# Ntmt1, N-terminal Xaa-Pro-Lys N-methyltransferase 1, Mus musculus [Q8R2U4]

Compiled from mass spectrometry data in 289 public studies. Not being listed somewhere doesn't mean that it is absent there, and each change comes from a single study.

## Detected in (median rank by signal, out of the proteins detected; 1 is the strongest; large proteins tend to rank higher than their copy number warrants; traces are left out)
- neuroblastoma tumor — rank 1500 of 8200 (2 studies, 1400 to 1600)
- primary myoblasts — rank 1400 of 6000 (1 study)
- tibialis anterior muscle — rank 1100 of 3000 (1 study)
- neocortex — rank 1600 of 5100 (1 study)
- E0771 cells — rank 1800 of 6000 (1 study)
- neural stem cells — rank 1800 of 6000 (2 studies, 1600 to 2000)
- MIN6 cells — rank 2200 of 8300 (1 study)
- Neuro-2a cells — rank 1800 of 5200 (4 studies, 1100 to 4200)
- retinal progenitor cells — rank 1700 of 4700 (1 study)
- C2C12 myotubes — rank 1800 of 5300 (2 studies, 1200 to 2500)
- round spermatids — rank 2000 of 6100 (2 studies, 1900 to 2200)
- cardiac outflow tract — rank 2100 of 6200 (1 study)
- Hepa 1-6 cells — rank 2100 of 6100 (2 studies, 1200 to 3000)
- mini-oocytes — rank 2100 of 6000 (1 study)
- Pfa1 embryonic fibroblasts — rank 1400 of 2800 (1 study)
- muscle stem cells — rank 2300 of 6900 (1 study)
- embryonic cerebral cortex — rank 2200 of 6200 (2 studies, 1800 to 2500)
- late 1-cell embryo — rank 2100 of 5200 (2 studies, 2000 to 2200)
- kidney tubules — rank 2400 of 6600 (1 study)
- mammary tumor cells — rank 1500 of 2800 (2 studies, 1300 to 1800)
- late 2-cell embryo — rank 2200 of 5200 (2 studies, 2100 to 2200)
- primary neurons — rank 2900 of 9200 (1 study)
- MII oocytes — rank 2300 of 5200 (2 studies, 2200 to 2300)
- BMA3.1A7 cells — rank 2300 of 5500 (1 study)
- somites — rank 2700 of 7500 (1 study)
- morula — rank 2100 of 4300 (2 studies, 1900 to 2200)
- CT26 cells — rank 1500 of 2100 (1 study)
- cancer-associated fibroblasts — rank 2400 of 5500 (1 study)
- posterior presomitic mesoderm — rank 2800 of 7400 (1 study)
- pericytes — rank 2300 of 5000 (1 study)
- hematopoietic progenitor cells — rank 2700 of 6600 (1 study)
- oocytes — rank 2000 of 3700 (3 studies, 1500 to 2400)
- iKras PDAC cells — rank 2400 of 5100 (1 study)
- muscle satellite cells — rank 1700 of 2700 (1 study)
- intestine — rank 2900 of 7800 (2 studies, 2700 to 3100)
- anterior presomitic mesoderm — rank 2900 of 7500 (1 study)
- spinal cord stem cell cultures — rank 2300 of 4900 (1 study)
- full-grown oocytes — rank 2200 of 4200 (1 study)
- BV-2 cells — rank 2700 of 6200 (3 studies, 2100 to 2900)
- gastrocnemius muscle — rank 2200 of 4100 (3 studies, 1400 to 2800)
- MPC3 cells — rank 1700 of 2500 (1 study)
- pancreatic epithelial cells — rank 2500 of 5400 (1 study)
- immortalized bone marrow-derived macrophages — rank 2500 of 5400 (2 studies, 2400 to 2600)
- hippocampal neurons — rank 3000 of 7300 (2 studies, 2700 to 3300)
- small cell lung cancer cells — rank 2700 of 5700 (1 study)
- embryonic fibroblasts — rank 2800 of 6400 (17 studies, middle half 1800 to 3300)
- mIMCD-3 cells — rank 2500 of 5100 (2 studies, 2200 to 2900)
- C2C12 cells — rank 2800 of 6100 (2 studies, 2700 to 2900)
- skeletal muscle — rank 2200 of 3800 (7 studies, 1700 to 3100)
- midbrain — rank 2600 of 5100 (1 study)
- embryo — rank 2700 of 5400 (2 studies, 2600 to 2700)
- cortical cultures — rank 2400 of 4200 (1 study)
- CD8+ T cells — rank 3100 of 7000 (10 studies, middle half 2400 to 3500)
- glomerulus — rank 2900 of 6200 (2 studies, 2700 to 3100)
- cerebral cortex — rank 3100 of 6800 (5 studies, 1200 to 5500)
- LM3 cells — rank 2800 of 5800 (1 study)
- cytotoxic T cells — rank 3000 of 6600 (5 studies, 2900 to 3500)
- KPK cells — rank 2300 of 3700 (1 study)
- spinal cord macrophages — rank 3400 of 8400 (1 study)
- IMG microglial cells — rank 3300 of 7700 (2 studies, 2000 to 4600)
- head — rank 2800 of 5800 (1 study)
- activated splenocytes — rank 2700 of 5000 (1 study)
- J774A.1 cells — rank 2900 of 5900 (1 study)
- gastruloids — rank 2700 of 5000 (1 study)
- colon — rank 3500 of 8800 (3 studies, 3400 to 4000)
- granulosa cells — rank 2100 of 3200 (1 study)
- calvarial osteoblasts — rank 2600 of 4800 (1 study)
- bone marrow — rank 3300 of 7600 (2 studies, 3200 to 3400)
- pancreatic cancer organoids — rank 2700 of 5100 (1 study)
- cortex — rank 3100 of 6700 (1 study)
- soleus muscle — rank 2700 of 4900 (4 studies, 1300 to 3100)
- testis — rank 3400 of 7800 (4 studies, 2200 to 3800)
- embryonic stem cells — rank 3000 of 5700 (16 studies, middle half 2500 to 3400)
- quadriceps muscle — rank 2700 of 4700 (2 studies, 2200 to 3200)
- retina — rank 2900 of 5400 (4 studies, 2400 to 3500)
- NIH-3T3 cells — rank 2800 of 4900 (5 studies, 2300 to 4000)
- lung tumor — rank 2700 of 4400 (1 study)
- Y1 cells — rank 2300 of 3400 (1 study)
- cortical neurons (Mus musculus with West Nile virus) — rank 2800 of 4800 (1 study)
- hepatoma cells — rank 3800 of 8600 (1 study)
- ovary — rank 3400 of 6900 (2 studies, 2900 to 3900)
- paw skin — rank 3400 of 6900 (2 studies, 3300 to 3500)
- nucleus accumbens — rank 3000 of 5400 (1 study)
- T cells — rank 3600 of 7400 (1 study)
- intestinal crypts — rank 2700 of 4100 (1 study)
- CLU177 cells — rank 2700 of 4100 (1 study)
- hippocampus — rank 3500 of 6600 (9 studies, middle half 3300 to 4000)
- AML12 cells — rank 2700 of 4100 (3 studies, 2200 to 2800)
- kidney medullary cells — rank 2800 of 4200 (1 study)
- T-cell blasts — rank 2800 of 4100 (1 study)
- cortical neurons — rank 3200 of 5400 (7 studies, 2200 to 5600)
- immortalized macrophages — rank 3000 of 4900 (1 study)
- MH22a cells — rank 3400 of 6300 (1 study)
- thymus — rank 3900 of 7900 (2 studies, 2800 to 4900)
- cortical cultures (Mus musculus with Human alphaherpesvirus 1) — rank 2800 of 4100 (1 study)
- astrocytes — rank 3600 of 6800 (2 studies, 3000 to 4200)
- sciatic nerve — rank 3700 of 7000 (3 studies, 3500 to 4700)
- lung fibroblasts — rank 3700 of 7100 (1 study)
- RAW264.7 cells — rank 3200 of 5300 (3 studies, 2100 to 3400)
- spinal cord neural stem cells — rank 3200 of 5400 (1 study)
- primary hepatocytes — rank 3100 of 4900 (2 studies, 2900 to 3300)
- bone marrow inflammatory monocytes — rank 3600 of 6700 (1 study)
- lung — rank 3800 of 7400 (6 studies, 2300 to 4800)
- MEF cells — rank 3200 of 5100 (1 study)
- CD4+ T cells — rank 3600 of 6600 (4 studies, 2600 to 4800)
- brain — rank 3600 of 6300 (16 studies, middle half 2800 to 4400)
- dorsal root ganglion — rank 4200 of 8800 (2 studies, 3900 to 4500)
- activated B cells — rank 4000 of 7800 (2 studies, 3100 to 4800)
- pancreatic cancer cells — rank 3800 of 7100 (1 study)
- pluripotent stem cells — rank 3800 of 7000 (1 study)
- blood progenitor cells — rank 4100 of 8300 (1 study)
- heart — rank 3400 of 5500 (5 studies, 2600 to 3900)
- intestinal organoids — rank 3400 of 5300 (2 studies, 3000 to 3700)
- pancreatic islets — rank 4300 of 8500 (2 studies, 3500 to 5000)
- dentate gyrus — rank 3200 of 4700 (1 study)
- microglia — rank 4000 of 7400 (3 studies, 3500 to 5900)
- hypothalamus — rank 4000 of 7100 (3 studies, 3200 to 4100)
- kidney — rank 4100 of 7400 (5 studies, 2900 to 6900)
- Hoxb8 progenitor cells — rank 3300 of 4800 (1 study)
- Th2 cells — rank 4000 of 7200 (2 studies, 3300 to 4700)
- cardiomyocytes — rank 3600 of 5800 (2 studies, 3300 to 3900)
- Ba/F3 cells — rank 3500 of 5300 (2 studies, 3400 to 3500)
- CGR8 cells — rank 3700 of 6000 (1 study)
- lung adenocarcinoma cells — rank 3600 of 5500 (1 study)
- LLC cells — rank 3600 of 5500 (1 study)
- striatum — rank 3900 of 6500 (3 studies, 3000 to 6000)
- skin fibroblasts — rank 3600 of 5400 (1 study)
- B16 cells — rank 3600 of 5600 (1 study)
- spleen — rank 4400 of 8200 (6 studies, 2700 to 5400)
- thoracic aorta — rank 4300 of 7900 (1 study)
- spermatogonia — rank 4200 of 7300 (1 study)
- fibroblasts — rank 3900 of 6400 (2 studies, 3000 to 4800)
- N9 microglia — rank 3900 of 6300 (1 study)
- diaphragm — rank 3900 of 6100 (1 study)
- colon epithelial cells — rank 4000 of 6200 (2 studies, 2600 to 5300)
- small intestine — rank 4200 of 6900 (1 study)
- liver — rank 4100 of 6800 (9 studies, middle half 3100 to 4400)
- stomach — rank 4400 of 7700 (3 studies, 3400 to 4500)
- cerebellum — rank 4200 of 6800 (2 studies, 4100 to 4300)
- cultured microglia — rank 4300 of 7000 (1 study)
- tenocytes — rank 4100 of 6200 (1 study)
- brain endothelial cells — rank 4500 of 7200 (1 study)
- peritoneal macrophages — rank 4400 of 6800 (1 study)
- mast cells — rank 4300 of 6600 (1 study)
- embryo head — rank 4600 of 7400 (1 study)
- cortical astrocytes — rank 4300 of 6500 (1 study)
- forearm bone — rank 4300 of 6400 (1 study)
- bone marrow-derived macrophages — rank 4300 of 6400 (4 studies, 3000 to 4600)
- gonadal adipose tissue — rank 4400 of 6400 (1 study)
- intestinal epithelial cells — rank 4600 of 7300 (1 study)
- gonadal white adipocytes — rank 4800 of 7600 (1 study)
- large intestine — rank 4700 of 7300 (1 study)
- pancreas — rank 4800 of 7400 (2 studies, 4200 to 5400)
- subcutaneous adipose tissue — rank 5300 of 8700 (1 study)
- B16-F10 cells — rank 5000 of 7400 (1 study)
- visceral adipose tissue — rank 5600 of 8700 (1 study)
- glomeruli — rank 6800 of 9700 (1 study)

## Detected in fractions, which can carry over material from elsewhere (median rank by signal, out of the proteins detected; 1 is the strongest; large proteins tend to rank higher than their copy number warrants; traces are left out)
- skeletal muscle, insoluble fraction — rank 450 of 1800 (1 study)
- mesothelial cells, cytosol — rank 840 of 4200 (1 study)
- embryonic stem cells, chromatin — rank 1600 of 7900 (1 study)
- brain endothelial cells, extracellular vesicles — rank 1400 of 4900 (1 study)
- embryonic stem cells, nucleus — rank 1900 of 6700 (1 study)

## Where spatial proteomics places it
- nucleus — liver

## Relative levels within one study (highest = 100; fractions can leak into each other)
- BV-2 cells 100, microglia 17, cultured microglia 16
- brain 100, kidney 41, liver 41
- spleen 100, bone marrow 68, brain 48, skeletal muscle 42, down to heart 32

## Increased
- LPS + IL-4 stimulation vs naive, in primary B cells from mouse lymph nodes, activated in culture: 2.5× (n=3)
- activated vs naive, in primary B cells from mouse lymph nodes: 2.2× (n=3)
- anti-IgM (40 h) vs naive, in B cells purified from lymph nodes of adult C57BL/6 mice: 1.7× (n=3)
- anti-IgM + anti-CD40 (40 h) vs naive, in B cells purified from lymph nodes of adult C57BL/6 mice: 2.2× (n=3)
- anti-IgM + anti-CD40 + IL-4 (40 h) vs naive, in B cells purified from lymph nodes of adult C57BL/6 mice: 2.4× (n=3)
- anti-IgM + IL-4 (40 h) vs naive, in B cells purified from lymph nodes of adult C57BL/6 mice: 1.9× (n=3)
- CD3/CD28 activation for 48 h vs non-stimulated, empty vector, in primary CD4+ T cells from mice transduced with an empty vector: 1.8× (n=4)
- CD3/CD28 stimulation for 48 h vs not stimulated, Foxk1 knockout, in CD8+ T cells from wild-type mice: 3.4× (n=4)
- day 3 vs day 0 of reprogramming, wild-type, in mouse embryonic fibroblasts and early iPSC colonies during reprogramming with Yamanaka factors: 3.1× (n=3)
- day 3 vs day 0 of reprogramming, CYLD-deficient, in mouse embryonic fibroblasts and early iPSC colonies during reprogramming with Yamanaka factors: 2.8× (n=3)
- epiblast-like stem cells (72 h) vs 2iL ground state, in mouse E14Tg2a embryonic stem cells: 1.7× (n=3)
- LPS (6 h) vs untreated, in MARCKS knockout cells, in immortalized mouse macrophages with CRISPR MARCKS knockout: 1.9× (n=3)
- LPS (24 h) vs untreated, in MARCKS knockout cells, in immortalized mouse macrophages with CRISPR MARCKS knockout: 1.7× (n=3)
- ischemia-reperfusion injury vs sham, both on control diet, in kidney of male mice: 1.7× (n=3)
- liver-specific Lonp1 knockout vs wild type, in liver of mice: 3× (n=3)
- 32 °C vs 37 °C, both in 350 mOsm/l medium, in quiescent primary lung fibroblasts from mice, grown to confluence in culture: 1.4× (n=2)
- Neisseria OMVs (50 µg/mL, 24 h) vs PBS, in mouse macrophages in culture: 1.6× (n=3)
- 4F mini-oocytes (day 21) vs in vivo fully grown oocytes, in oocyte-like cells (mini-oocytes) induced in culture from mouse embryonic stem cells vs fully grown oocytes collected from ovaries of mice: 1.5× (n=3)
- 8F mini-oocytes (day 21) vs in vivo fully grown oocytes, in oocyte-like cells (mini-oocytes) induced in culture from mouse embryonic stem cells vs fully grown oocytes collected from ovaries of mice: 1.8× (n=3)
- 24 h activation with anti-CD3/CD28 vs resting, young mice, in naive CD4+ T cells purified from spleens of mice: 3.5× (n=3)
- early pachytene vs zygotene spermatocytes, in sorted male germ cells from mouse testis: 2.3× (n=3)

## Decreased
- Myc knockout vs control, in splenic follicular B cells from mice, sorted and activated in culture with anti-IgM and IL-4 for 24 h: 1.7× (n=3)
- midostaurin (100 nM, 24 h) vs untreated, in subcellular fractions of mouse Ba/F3 cells expressing FLT3-ITD in the juxtamembrane domain: 2.2× (n=3)
- 4 weeks vs 1 week of age, in brain of C57BL/6J mice: 1.7× (n=9)
- DSS colitis day 80 vs healthy, in decellularized extracellular matrix of colon from mice: 1.7× (n=5)
- Beng50 vs untreated, wild-type cells, in cultured mouse cells with wild-type ZNG1: 1.8× (n=4)
- 2i + LIF medium vs serum + LIF medium, in 46C mouse embryonic stem cells: 1.6× (n=2)
- differentiated enterocyte-like state (Wnt inhibition with IWP-2) vs crypt-like state (Wnt stimulation with CHIR99021), in mini-gut organoids grown from mouse Lgr5+ intestinal stem cells in Matrigel: 4.4× (n=3)
- differentiated (Wnt inhibition, IWP-2) vs crypt-like (Wnt stimulation, CHIR99021), in mini-gut organoids grown in Matrigel from mouse Lgr5+ intestinal stem cells: 4.4× (n=3)
- 4 weeks vs 1 week of age, in kidney of C57BL/6J mice: 2× (n=10)
- Slc6a6 (TauT) knockout vs wild type, in Lin-negative leukemia stem cells sorted from spleens of leukemic mice: 1.8× (n=5)
- tirapazamine-resistant subline (kept in 5 µM tirapazamine) vs parental line, in mouse MH22a hepatoma cells: 1.3× (n=3)
- siRNA knockdown vs negative control siRNA, in cultured NG2-positive pericytes from mouse skin: 2.4× (n=3)
- 4 weeks vs 1 week of age, in spleen of C57BL/6J mice: 1.7× (n=10)

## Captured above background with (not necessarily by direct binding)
- 10 µM sterculic acid vs vehicle, no LPS, in streptavidin pull-downs of biotin-tetrazine clicked proteins from mouse DC2.4 dendritic cells: 3.3× (n=3)
- 10 µM sterculic acid vs vehicle, both after 100 ng/mL LPS for 24 h, in streptavidin pull-downs of biotin-tetrazine clicked proteins from mouse DC2.4 dendritic cells: 3× (n=3)

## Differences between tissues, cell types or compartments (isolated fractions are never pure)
- kidney vs brain, in Mus musculus: 2.5× lower (n=2)
- liver vs brain, in Mus musculus: 2.5× lower (n=2)

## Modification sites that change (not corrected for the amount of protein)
- Y103 phosphotyrosine (Q8R2U4): Fgfr2 lacking exon 18 vs full-length Fgfr2, in mouse NMuMG mammary epithelial cells stably expressing the indicated construct: 2× higher (n=3)